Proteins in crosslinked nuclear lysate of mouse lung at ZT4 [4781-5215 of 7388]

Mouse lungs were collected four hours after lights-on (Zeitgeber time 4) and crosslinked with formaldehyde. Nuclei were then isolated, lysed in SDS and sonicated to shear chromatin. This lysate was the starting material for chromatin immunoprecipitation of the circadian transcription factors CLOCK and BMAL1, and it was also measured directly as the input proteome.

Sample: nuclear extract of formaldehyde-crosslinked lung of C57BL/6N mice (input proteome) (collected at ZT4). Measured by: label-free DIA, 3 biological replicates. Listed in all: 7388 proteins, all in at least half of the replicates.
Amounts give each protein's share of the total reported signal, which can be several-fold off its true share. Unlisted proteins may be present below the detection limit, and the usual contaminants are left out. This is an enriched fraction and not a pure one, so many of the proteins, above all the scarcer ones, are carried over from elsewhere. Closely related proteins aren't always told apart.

Tssc4: 11 ppm, annotated in: nucleus and cytoplasm; Elp4: 11 ppm, annotated in: cytoplasm and nucleus; Mrpl3: 11 ppm, annotated in: mitochondrion; Ubxn7: 11 ppm, annotated in: nucleus; Abcb4: 11 ppm, annotated in: cell membrane and apical cell membrane; Myo5a: 11 ppm; Gabarap: 11 ppm, annotated in: cytoplasmic vesicle and autophagosome membrane; Usp25: 11 ppm, annotated in: cytoplasm and nucleus; Slc35e1: 11 ppm, annotated in: membrane; Tpk1: 11 ppm; Rbm33: 11 ppm, annotated in: nucleus and cytoplasm; Sptbn2: 11 ppm; Rprd2: 11 ppm; Eln: 11 ppm, annotated in: secreted and extracellular space; Arhgef5: 11 ppm, annotated in: nucleus and cytoplasm; Trio: 11 ppm, annotated in: cytoplasm and cell projection; Mib1: 11 ppm, annotated in: cytoplasm and cytoskeleton; Galt: 11 ppm; Tgtp2/Tgtp1: 11 ppm, annotated in: cytoplasm and endoplasmic reticulum; Mrps18c: 11 ppm, annotated in: mitochondrion; Eed: 11 ppm, annotated in: nucleus and chromosome; Zfp644: 11 ppm; Ankib1: 11 ppm; Lzic: 11 ppm; Aldh3a1: 11 ppm, annotated in: cytoplasm; Pglyrp1: 11 ppm, annotated in: cytoplasm and secreted.
Gtf3c3: 11 ppm; Chmp5: 11 ppm, annotated in: cytoplasm and cytosol; Ctsl: 11 ppm, annotated in: lysosome and apical cell membrane; Trim2: 11 ppm, annotated in: cytoplasm; Paf1: 11 ppm, annotated in: nucleus; Cmtm6: 11 ppm, annotated in: cell membrane and early endosome membrane; Arhgap21: 11 ppm, annotated in: Golgi and cell junction; Yif1b: 11 ppm, annotated in: endoplasmic reticulum and Golgi; Aasdhppt: 11 ppm, annotated in: cytoplasm and cytosol; Tusc3: 11 ppm, annotated in: endoplasmic reticulum; Slc1a5: 11 ppm, annotated in: cell membrane and melanosome; Ifit2: 11 ppm, annotated in: cytoplasm and endoplasmic reticulum; Gtf3c2: 11 ppm, annotated in: nucleus; Mau2: 11 ppm, annotated in: nucleus and nucleoplasm; Lmod1: 11 ppm, annotated in: cytoplasm and myofibril; Gprin3: 11 ppm; Crybg3: 11 ppm; Znf740: 11 ppm, annotated in: nucleus; Hmcn1: 11 ppm, annotated in: secreted and extracellular space; Meaf6: 11 ppm, annotated in: nucleus and nucleolus; Lsm6: 11 ppm, annotated in: cytoplasm and nucleus; Wwox: 11 ppm, annotated in: cytoplasm and nucleus; Rnf20: 11 ppm, annotated in: nucleus; Gramd1b: 11 ppm, annotated in: endoplasmic reticulum and cell membrane; Mknk1: 11 ppm; Lyrm7: 11 ppm, annotated in: mitochondrion.
Dll4: 11 ppm, annotated in: cell membrane; Hps3: 11 ppm, annotated in: cytoplasm and cytosol; Rpa1: 11 ppm, annotated in: nucleus and pml body; Serpinb5: 11 ppm, annotated in: secreted and extracellular space; Slu7: 11 ppm, annotated in: nucleus and cytoplasm; Bloc1s2: 11 ppm, annotated in: cytoplasm and cytoskeleton; Optn: 11 ppm, annotated in: cytoplasm and perinuclear region; Zscan26: 11 ppm, annotated in: nucleus; Sp3: 11 ppm, annotated in: nucleus and pml body; Kif1c: 11 ppm, annotated in: cytoplasm and cytoskeleton; Dnajc2: 11 ppm, annotated in: nucleus and cytoplasm; Rrp9: 11 ppm, annotated in: nucleus and nucleolus; Akap10: 11 ppm, annotated in: mitochondrion and membrane; Ndufa11: 11 ppm, annotated in: mitochondrion; Serpinb8: 11 ppm, annotated in: cytoplasm; Wrnip1: 11 ppm, annotated in: nucleus and cytoplasm; Tmem63b: 11 ppm, annotated in: cell membrane and endoplasmic reticulum; Gfm2: 11 ppm, annotated in: mitochondrion; Mepce: 11 ppm, annotated in: nucleus; Slc25a46: 11 ppm, annotated in: mitochondrion; Entpd2: 11 ppm, annotated in: cell membrane; Dmxl1: 11 ppm; Rb1cc1: 11 ppm, annotated in: nucleus and cytoplasm; Rbm28: 11 ppm, annotated in: nucleus and nucleolus; Lamp2: 11 ppm, annotated in: lysosome and endosome membrane; Selenop: 11 ppm, annotated in: secreted.
Lsr: 11 ppm, annotated in: cell membrane and cell junction; Wls: 11 ppm, annotated in: Golgi and cytoplasmic vesicle membrane; Hax1: 11 ppm, annotated in: mitochondrion and endoplasmic reticulum; Unc119: 11 ppm, annotated in: cytoplasm and cytoskeleton; Camsap3: 11 ppm, annotated in: cytoplasm and cytoskeleton; Ap3s2: 11 ppm, annotated in: Golgi and cytoplasmic vesicle membrane; Nf1: 11 ppm, annotated in: nucleus and nucleolus; Gfra2: 11 ppm, annotated in: cell membrane; Susd2: 11 ppm, annotated in: cell membrane; Ncbp3: 11 ppm, annotated in: nucleus and cytoplasm; Nova2: 11 ppm, annotated in: nucleus; Mmp2: 11 ppm, annotated in: secreted and extracellular space; Lrrk2: 11 ppm, annotated in: cytoplasmic vesicle and perikaryon; Tmem87a: 11 ppm, annotated in: cell membrane and Golgi; Cyp27a1: 11 ppm, annotated in: mitochondrion; Rnaseh2c: 11 ppm, annotated in: nucleus; Stat2: 11 ppm, annotated in: cytoplasm and nucleus; Amfr: 11 ppm, annotated in: endoplasmic reticulum; Cd1d1: 11 ppm, annotated in: cell membrane and endosome membrane; Baiap2l2: 11 ppm, annotated in: cell membrane and cell junction; Znf503: 11 ppm, annotated in: nucleus; Rrp7a: 11 ppm, annotated in: nucleus and nucleolus; Rpp25l: 11 ppm, annotated in: nucleus; Slamf1: 11 ppm, annotated in: cell membrane; Gm49416: 11 ppm; Zyg11b: 11 ppm.
Mphosph8: 11 ppm, annotated in: nucleus and chromosome; Trappc10: 11 ppm, annotated in: Golgi; Itih5: 11 ppm, annotated in: secreted; Cpd: 11 ppm, annotated in: cell membrane; Ddr1: 11 ppm, annotated in: cell membrane; Slc4a1ap: 11 ppm; Cby1: 11 ppm, annotated in: nucleus and cytoplasm; Q8C5K5 (Uncharacterized protein CXorf38 homolog): 11 ppm; Ankmy2: 11 ppm, annotated in: cell projection and cilium; P3h3: 11 ppm, annotated in: endoplasmic reticulum; Rassf2: 11 ppm, annotated in: nucleus and cytoplasm; Rsf1: 11 ppm; Il6st: 11 ppm, annotated in: cell membrane; Dcaf11: 11 ppm; Prss34: 11 ppm; Nbeal1: 11 ppm; Pag1: 11 ppm, annotated in: cell membrane; Qrich1: 11 ppm, annotated in: nucleus and cytoplasm; Wdr43: 11 ppm, annotated in: nucleus and nucleolus; Wipf2: 11 ppm, annotated in: cytoplasm and cytoskeleton; Mul1: 11 ppm, annotated in: mitochondrion and peroxisome; Rreb1: 11 ppm, annotated in: nucleus; Csnk1g1: 11 ppm, annotated in: cytoplasm; Ptdss1: 11 ppm, annotated in: endoplasmic reticulum; Mb21d2: 11 ppm; P33monox: 11 ppm, annotated in: cytoplasm.
Pcdh12: 11 ppm, annotated in: cell membrane and cell junction; Oard1: 11 ppm, annotated in: nucleus and nucleoplasm; Vma22: 11 ppm, annotated in: endosome and lysosome; Snx30: 11 ppm, annotated in: early endosome membrane; Chchd4: 11 ppm, annotated in: mitochondrion; Nrbp2: 11 ppm, annotated in: cytoplasm; Fam193b: 11 ppm, annotated in: cytoplasm and nucleus; Inpp4b: 11 ppm; Apbb1: 11 ppm, annotated in: cell membrane and cytoplasm; Pfdn4: 11 ppm; Abcg2: 11 ppm, annotated in: cell membrane and apical cell membrane; Cdk12: 11 ppm, annotated in: nucleus; Sars2: 11 ppm, annotated in: mitochondrion; Col6a6: 11 ppm, annotated in: secreted and extracellular space; Wdr81: 11 ppm, annotated in: early endosome membrane and late endosome membrane; Xiap: 11 ppm, annotated in: cytoplasm and nucleus; Ivns1abp: 11 ppm, annotated in: cytoplasm and cytoskeleton; Epha2: 11 ppm, annotated in: cell membrane and cell projection; Letmd1: 11 ppm, annotated in: mitochondrion and nucleus; Unk: 10 ppm, annotated in: cytoplasm; Ncoa2: 10 ppm, annotated in: nucleus; Ercc1: 10 ppm, annotated in: nucleus; Arnt: 10 ppm, annotated in: nucleus; Ampd2: 10 ppm; Clic6: 10 ppm, annotated in: cytoplasm and cell membrane; Pnpo: 10 ppm.
Taok2: 10 ppm, annotated in: cytoplasmic vesicle membrane and cytoplasm; Mrpl53: 10 ppm, annotated in: mitochondrion; Nfxl1: 10 ppm; Tmod4: 10 ppm, annotated in: cytoplasm and cytoskeleton; Rabggta: 10 ppm; Lrrc32: 10 ppm, annotated in: cell membrane and cell surface; Cep128: 10 ppm, annotated in: cytoplasm and cytoskeleton; Npr2: 10 ppm, annotated in: cell membrane; Clstn1: 10 ppm, annotated in: postsynaptic cell membrane and endoplasmic reticulum; Ndufaf1: 10 ppm, annotated in: mitochondrion; Lamp1: 10 ppm, annotated in: lysosome and endosome membrane; Rtf1: 10 ppm, annotated in: nucleus and nucleoplasm; Rfc5: 10 ppm, annotated in: nucleus; Iba57: 10 ppm, annotated in: mitochondrion; Ikbkb: 10 ppm, annotated in: cytoplasm and nucleus; Entpd5: 10 ppm, annotated in: endoplasmic reticulum and secreted; Ndufaf5: 10 ppm, annotated in: mitochondrion; Srpk2: 10 ppm, annotated in: cytoplasm and nucleus; Ing1: 10 ppm, annotated in: nucleus; Stbd1: 10 ppm, annotated in: preautophagosomal structure membrane and endoplasmic reticulum; Ggact: 10 ppm; Lss: 10 ppm, annotated in: endoplasmic reticulum; Casp2: 10 ppm; Rpl7l1: 10 ppm; Znf592: 10 ppm, annotated in: nucleus; Fam20b: 10 ppm, annotated in: Golgi.
Gpc6: 10 ppm, annotated in: cell membrane and secreted; Dclk1: 10 ppm; Ttpal: 10 ppm; Adprs: 10 ppm, annotated in: nucleus and cytoplasm; Rtp4: 10 ppm, annotated in: membrane and cytoplasm; Micos13: 10 ppm, annotated in: mitochondrion; Cenpe: 10 ppm, annotated in: cytoplasm and cytoskeleton; Extl3: 10 ppm, annotated in: endoplasmic reticulum and Golgi; Igfbp6: 10 ppm, annotated in: secreted; Zc3h11a: 10 ppm, annotated in: nucleus; Slc4a4: 10 ppm, annotated in: basolateral cell membrane and cell membrane; Rbm26: 10 ppm; Grwd1: 10 ppm, annotated in: nucleus and nucleolus; Gigyf1: 10 ppm; Twsg1: 10 ppm, annotated in: secreted; Exosc2: 10 ppm, annotated in: cytoplasm and nucleus; Papss1: 10 ppm; Gtf2h1: 10 ppm, annotated in: nucleus; Exosc10: 10 ppm, annotated in: cytoplasm and nucleus; Shfl: 10 ppm, annotated in: cytoplasm and nucleus; Arhgap42: 10 ppm; Lsm14b: 10 ppm, annotated in: cytoplasm and cytoplasmic ribonucleoprotein granule; Gna12: 10 ppm, annotated in: cell membrane and lateral cell membrane; Ipo11: 10 ppm, annotated in: cytoplasm and nucleus; Ednra: 10 ppm, annotated in: cell membrane; Zfyve26: 10 ppm, annotated in: cytoplasm and cytoskeleton.
Cass4: 10 ppm, annotated in: cytoplasm and cytoskeleton; Sorl1: 10 ppm, annotated in: Golgi and endosome membrane; Oga: 10 ppm, annotated in: cytoplasm and nucleus; Crim1: 10 ppm, annotated in: membrane; Rngtt: 10 ppm, annotated in: nucleus; Mark3: 10 ppm, annotated in: cell membrane and cell projection; Pitpnm3: 10 ppm, annotated in: endomembrane system; Acad12: 10 ppm; Slc39a6: 10 ppm, annotated in: cell membrane and cell projection; Pex5: 10 ppm, annotated in: cytoplasm and cytosol; Tcf25: 10 ppm, annotated in: nucleus and cytoplasm; Yipf6: 10 ppm, annotated in: Golgi; Nosip: 10 ppm, annotated in: cytoplasm and nucleus; Ifngr1: 10 ppm, annotated in: cell membrane; Trim33: 10 ppm, annotated in: nucleus; Iqgap2: 10 ppm; Polb: 10 ppm, annotated in: nucleus and cytoplasm; Myd88: 10 ppm, annotated in: cytoplasm and nucleus; Stk38l: 10 ppm, annotated in: cytoplasm and cytoskeleton; Exosc8: 10 ppm, annotated in: cytoplasm and nucleus; Pik3c2a: 10 ppm, annotated in: cell membrane and cytoplasmic vesicle; Ndufa3: 10 ppm, annotated in: mitochondrion; Pik3ca: 10 ppm; Tesc: 10 ppm, annotated in: nucleus and cytoplasm; Chchd2: 10 ppm, annotated in: nucleus and mitochondrion; Raver2: 10 ppm, annotated in: nucleus and cytoplasm.
Eva1c: 10 ppm, annotated in: cell membrane; Timm8b: 10 ppm, annotated in: mitochondrion; Mterf2: 10 ppm, annotated in: mitochondrion; Dapk1: 10 ppm; Tbk1: 10 ppm, annotated in: cytoplasm; Pxk: 10 ppm, annotated in: cytoplasm and cell membrane; Appl2: 10 ppm, annotated in: early endosome membrane and nucleus; Aagab: 10 ppm, annotated in: cytoplasm and cytosol; S100a1: 10 ppm, annotated in: cytoplasm and sarcoplasmic reticulum; Zswim8: 10 ppm, annotated in: cytoplasm and cytosol; Kif13a: 10 ppm, annotated in: Golgi and cytoplasm; Mrpl30: 10 ppm, annotated in: mitochondrion; Asnsd1: 10 ppm; Glb1: 10 ppm, annotated in: lysosome; Vps8: 10 ppm; Tcn2: 10 ppm, annotated in: secreted; Acot3: 10 ppm, annotated in: peroxisome; Cnksr1: 10 ppm; Ces1: 10 ppm, annotated in: endoplasmic reticulum and cytoplasm; Ubap2: 10 ppm, annotated in: nucleus and chromosome; Rnpc3: 10 ppm, annotated in: nucleus; Rgs12: 9.9 ppm, annotated in: nucleus and cytoplasm; Hmgcs1: 9.9 ppm, annotated in: cytoplasm; Cuta: 9.9 ppm; Acox3: 9.9 ppm, annotated in: peroxisome; Wars2: 9.9 ppm, annotated in: mitochondrion.
Dpp8: 9.9 ppm, annotated in: cytoplasm; Calcoco1: 9.9 ppm, annotated in: cytoplasm and nucleus; Znf598: 9.9 ppm, annotated in: cytoplasm and cytosol; Ppt1: 9.9 ppm, annotated in: lysosome and secreted; Mrpl23: 9.9 ppm, annotated in: mitochondrion; Heatr5a: 9.9 ppm; Gm42715: 9.9 ppm; Mtmr10: 9.9 ppm; Rtkn: 9.9 ppm; Thoc3: 9.9 ppm, annotated in: nucleus; Clybl: 9.9 ppm, annotated in: mitochondrion; Lonp2: 9.9 ppm, annotated in: peroxisome; Ccz1: 9.9 ppm, annotated in: lysosome; Cpne2: 9.9 ppm, annotated in: cytoplasm and nucleus; Pnpla8: 9.8 ppm, annotated in: endoplasmic reticulum and mitochondrion; Nrp2: 9.8 ppm, annotated in: membrane; Acp6: 9.8 ppm, annotated in: mitochondrion; Slc39a10: 9.8 ppm, annotated in: cell membrane and apical cell membrane; Lnpk: 9.8 ppm, annotated in: endoplasmic reticulum; Usp8: 9.8 ppm, annotated in: cytoplasm and nucleus; Map4k2: 9.8 ppm, annotated in: cytoplasm and basolateral cell membrane; Sbf2: 9.8 ppm, annotated in: cytoplasm and perinuclear region; Atp2c1: 9.8 ppm, annotated in: Golgi; Hook2: 9.8 ppm, annotated in: cytoplasm and cytoskeleton; Rassf7: 9.8 ppm, annotated in: cytoplasm and cytoskeleton; Max: 9.8 ppm, annotated in: nucleus and cell projection.
Setd1a: 9.8 ppm, annotated in: nucleus and chromosome; Xylb: 9.8 ppm; Abca9: 9.8 ppm, annotated in: membrane; Ccn5: 9.8 ppm, annotated in: secreted; Plxnc1: 9.8 ppm, annotated in: membrane; Engase: 9.8 ppm, annotated in: cytoplasm and cytosol; Foxp1: 9.8 ppm, annotated in: nucleus; Ip6k1: 9.8 ppm, annotated in: cytoplasm and nucleus; Tsc22d3: 9.8 ppm, annotated in: cytoplasm and nucleus; Mtres1: 9.8 ppm, annotated in: mitochondrion; Tcp11l1: 9.7 ppm; Mipep: 9.7 ppm, annotated in: mitochondrion; Man1a2: 9.7 ppm, annotated in: Golgi; Pbdc1: 9.7 ppm; Cuedc1: 9.7 ppm; Atg2b: 9.7 ppm, annotated in: preautophagosomal structure membrane and lipid droplet; Trappc9: 9.7 ppm, annotated in: Golgi and endoplasmic reticulum; Ppm1h: 9.7 ppm, annotated in: nucleus and cytoplasm; Rasa4: 9.7 ppm, annotated in: cytoplasm and cytosol; Fbxo30: 9.7 ppm; Tjp3: 9.7 ppm, annotated in: cell membrane and cell junction; Spef1: 9.7 ppm, annotated in: cytoplasm and cell projection; Xpot: 9.7 ppm, annotated in: nucleus and cytoplasm; Cdc37l1: 9.7 ppm, annotated in: cytoplasm; Dis3l2: 9.7 ppm, annotated in: cytoplasm and p-body; Mrps23: 9.7 ppm, annotated in: mitochondrion.
Tm2d2: 9.7 ppm, annotated in: membrane; Rufy2: 9.7 ppm, annotated in: nucleus; Syde1: 9.6 ppm; Ing5: 9.6 ppm, annotated in: nucleus and chromosome; Gba1: 9.6 ppm, annotated in: lysosome; A1cf: 9.6 ppm, annotated in: nucleus and endoplasmic reticulum; Dhx16: 9.6 ppm; Rnaset2a/Rnaset2b: 9.6 ppm, annotated in: secreted and lysosome; Sipa1l3: 9.6 ppm, annotated in: apical cell membrane; Clmn: 9.6 ppm, annotated in: membrane and cytoplasm; Akap1: 9.6 ppm, annotated in: mitochondrion and endoplasmic reticulum; Zmynd11: 9.6 ppm, annotated in: nucleus and chromosome; Stk11: 9.6 ppm, annotated in: nucleus and cytoplasm; Vasn: 9.6 ppm, annotated in: membrane; Tead1: 9.6 ppm, annotated in: nucleus; Arid1b: 9.6 ppm, annotated in: nucleus; Eif1ad: 9.6 ppm, annotated in: nucleus; Nfat5: 9.6 ppm, annotated in: nucleus and cytoplasm; Osbpl7: 9.6 ppm; Kif16b: 9.6 ppm, annotated in: cytoplasm and cytoskeleton; Map1a: 9.5 ppm, annotated in: cytoplasm and cytoskeleton; Arid2: 9.5 ppm, annotated in: nucleus; Spon2: 9.5 ppm, annotated in: secreted and extracellular space; Nfrkb: 9.5 ppm, annotated in: nucleus; Inpp5k: 9.5 ppm, annotated in: endoplasmic reticulum and cytoplasm; Phf14: 9.5 ppm, annotated in: nucleus and chromosome.
Man1b1: 9.5 ppm, annotated in: endoplasmic reticulum; Mpv17: 9.5 ppm, annotated in: mitochondrion; Cfi: 9.5 ppm, annotated in: secreted and extracellular space; Elovl5: 9.5 ppm, annotated in: endoplasmic reticulum and cell projection; Cyp2a4: 9.5 ppm, annotated in: endoplasmic reticulum and microsome membrane; Ppat: 9.5 ppm; Cracdl: 9.5 ppm; Tapbpl: 9.5 ppm, annotated in: cell membrane and endoplasmic reticulum; Thtpa: 9.5 ppm, annotated in: cytoplasm; Apon: 9.5 ppm; Smc1b: 9.5 ppm, annotated in: nucleus and chromosome; Jpt2: 9.5 ppm, annotated in: cytoplasm and nucleus; Uimc1: 9.5 ppm, annotated in: nucleus; Hspa13: 9.4 ppm, annotated in: microsome and endoplasmic reticulum; Nob1: 9.4 ppm, annotated in: nucleus; Dtd2: 9.4 ppm, annotated in: cytoplasm; Tab1: 9.4 ppm, annotated in: cytoplasm and cytosol; Wdr55: 9.4 ppm, annotated in: nucleus and nucleolus; Dach1: 9.4 ppm, annotated in: nucleus; Kirrel1: 9.4 ppm, annotated in: cell membrane; Ccdc85b: 9.4 ppm, annotated in: nucleus and cytoplasm; Rhpn2: 9.4 ppm, annotated in: cytoplasm and perinuclear region; Slc12a6: 9.4 ppm, annotated in: cell membrane and basolateral cell membrane; Ptk2b: 9.4 ppm, annotated in: cytoplasm and perinuclear region; Tcirg1: 9.4 ppm; Loxl2: 9.4 ppm, annotated in: secreted and extracellular space.
Dync2h1: 9.4 ppm, annotated in: cytoplasm and cytoskeleton; Ppil3: 9.4 ppm; Lemd3: 9.4 ppm, annotated in: nucleus; Tha1: 9.4 ppm; Lrrc40: 9.4 ppm; Use1: 9.4 ppm, annotated in: endoplasmic reticulum; Foxn3: 9.4 ppm, annotated in: nucleus; Cmip: 9.4 ppm, annotated in: nucleus and cytoplasm; Fer: 9.4 ppm, annotated in: cytoplasm and cytoskeleton; Plcl1: 9.4 ppm, annotated in: cytoplasm; Dok2: 9.4 ppm; Sp1: 9.4 ppm, annotated in: nucleus and cytoplasm; Ccs: 9.4 ppm, annotated in: cytoplasm; Cox6a2: 9.4 ppm, annotated in: mitochondrion; Slc22a19: 9.4 ppm, annotated in: apical cell membrane; Ablim2: 9.4 ppm, annotated in: cytoplasm; Agpat2: 9.4 ppm, annotated in: endoplasmic reticulum; Tgoln1: 9.4 ppm, annotated in: cell membrane and Golgi; Xpo4: 9.4 ppm, annotated in: cytoplasm and nucleus; Gatc: 9.3 ppm, annotated in: mitochondrion; Hdac3: 9.3 ppm, annotated in: nucleus and chromosome; Rbm7: 9.3 ppm, annotated in: nucleus and nucleoplasm; Alg11: 9.3 ppm, annotated in: endoplasmic reticulum; Afap1l2: 9.3 ppm, annotated in: cytoplasm; Arhgef10l: 9.3 ppm, annotated in: cytoplasm; Fam234a: 9.3 ppm, annotated in: membrane.
Mrps10: 9.3 ppm, annotated in: mitochondrion; Kdm2a: 9.3 ppm, annotated in: nucleus and nucleoplasm; Antxr1: 9.3 ppm, annotated in: cell membrane and cell projection; Nat10: 9.3 ppm, annotated in: nucleus and nucleolus; Abcc4: 9.3 ppm, annotated in: basolateral cell membrane and apical cell membrane; Mtus1: 9.3 ppm, annotated in: mitochondrion and Golgi; Brd7: 9.3 ppm, annotated in: nucleus and chromosome; Srp19: 9.3 ppm; Elac2: 9.3 ppm, annotated in: mitochondrion and nucleus; C7: 9.3 ppm, annotated in: secreted and target cell membrane; Ythdc1: 9.3 ppm, annotated in: nucleus; Slc25a20: 9.3 ppm, annotated in: mitochondrion; Eif4enif1: 9.3 ppm, annotated in: cytoplasm and nucleus; Riox1: 9.3 ppm, annotated in: nucleus and nucleolus; Psme3ip1: 9.3 ppm, annotated in: nucleus; Nipbl: 9.3 ppm, annotated in: nucleus and chromosome; Mfn1: 9.3 ppm, annotated in: mitochondrion; Znf330: 9.3 ppm, annotated in: nucleus and nucleolus; Cfdp1: 9.3 ppm, annotated in: chromosome and centromere; Txnrd3: 9.3 ppm, annotated in: cytoplasm and nucleus; Pnpla2: 9.3 ppm, annotated in: lipid droplet and cell membrane; Rpp30: 9.3 ppm, annotated in: nucleus and nucleolus; Reep3: 9.3 ppm, annotated in: endoplasmic reticulum; Ythdf1: 9.3 ppm, annotated in: cytoplasm and p-body; Mrps18b: 9.3 ppm, annotated in: mitochondrion; Senp7: 9.3 ppm, annotated in: cytoplasm.
Elapor1: 9.2 ppm, annotated in: cell membrane and late endosome membrane; Ccdc28a: 9.2 ppm; Ankrd50: 9.2 ppm; Cpsf4: 9.2 ppm, annotated in: nucleus; Pla2g4a: 9.2 ppm, annotated in: cytoplasm and Golgi; Med25: 9.2 ppm, annotated in: nucleus; Ccdc9b: 9.2 ppm; Dcun1d3: 9.2 ppm, annotated in: cell membrane and cytoplasm; Cimap1b: 9.2 ppm, annotated in: cell projection and cilium; Pphln1: 9.2 ppm, annotated in: nucleus and cytoplasm; Usf2: 9.2 ppm, annotated in: nucleus; C1s1: 9.2 ppm, annotated in: secreted and cell surface; Btk: 9.2 ppm, annotated in: cytoplasm and cell membrane; Gga2: 9.2 ppm, annotated in: Golgi and endosome membrane; Ltn1: 9.2 ppm, annotated in: cytoplasm and cytosol; Agt: 9.2 ppm, annotated in: secreted; Spire1: 9.2 ppm, annotated in: cytoplasm and cytoskeleton; Igfbp2: 9.2 ppm, annotated in: secreted; Aqr: 9.2 ppm, annotated in: nucleus and nucleoplasm.